## acot20, Acyl-CoA thioesterase 20, Danio rerio

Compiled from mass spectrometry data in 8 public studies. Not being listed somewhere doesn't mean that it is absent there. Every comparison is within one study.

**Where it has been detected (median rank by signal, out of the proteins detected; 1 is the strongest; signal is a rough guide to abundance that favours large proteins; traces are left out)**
- ventricle  #350 of 5000 (1 study)
- atrium  #430 of 5300 (1 study)
- liver  #610 of 5200 (1 study)
- heart  #430 of 1200 (1 study)
- heart atrium  #400 of 830 (1 study)
- PAC2 cells  #1300 of 6400 (1 study)
- embryo  #2400 of 7700 (1 study)
- larva  #2500 of 6000 (1 study)
- sperm  #3100 of 4700 (1 study)